**SP3 (Sp3 transcription factor), Sus scrofa [A0A5G2R6N7]**

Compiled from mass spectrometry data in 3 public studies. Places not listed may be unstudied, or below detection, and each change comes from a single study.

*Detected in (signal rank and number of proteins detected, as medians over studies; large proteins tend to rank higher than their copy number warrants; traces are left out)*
* ileum | no. 820 of 3300 (1 study)
* duodenum | no. 900 of 3500 (1 study)
* jejunum | no. 1000 of 3500 (1 study)
* stomach fundus | no. 850 of 2400 (1 study)
* proximal colon | no. 1700 of 3500 (1 study)
* pancreas | no. 3300 of 6000 (1 study)
* pancreatic ductal organoids | no. 5200 of 8300 (1 study)